# Pseudomonas aeruginosa PA2567 Cyclic di-GMP phosphodiesterase PA2567

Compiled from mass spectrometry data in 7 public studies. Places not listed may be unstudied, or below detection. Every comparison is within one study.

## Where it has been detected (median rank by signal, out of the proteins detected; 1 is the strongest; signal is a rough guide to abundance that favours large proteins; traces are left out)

• cultured cells (Pseudomonas aeruginosa with Pseudomonas phage WCHPA-P1)  #1500 of 3400 (1 study)
• cultured cells  #1600 of 3500 (6 studies, 1300 to 2400)
• cultured cells (Pseudomonas aeruginosa with Pseudomonas phage phiKZ)  #2000 of 3300 (1 study)

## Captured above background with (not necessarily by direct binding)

• 10 µM D3 probe enrichment vs DMSO — streptavidin enrichments of D3 probe-labelled proteins from Pseudomonas aeruginosa PAO1 cells — 2.1-fold (n=4)